== Sus scrofa A0A287A0X8 – Methyltransferase type 11 domain-containing protein ==

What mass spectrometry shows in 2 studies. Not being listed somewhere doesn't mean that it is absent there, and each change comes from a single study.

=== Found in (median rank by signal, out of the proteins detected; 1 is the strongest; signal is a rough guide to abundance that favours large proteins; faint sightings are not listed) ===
* caudate nucleus — #1500 of 5100 (1 study)
* cerebral cortex — #1900 of 4600 (1 study)
* anterior pituitary cells — #3500 of 6400 (1 study)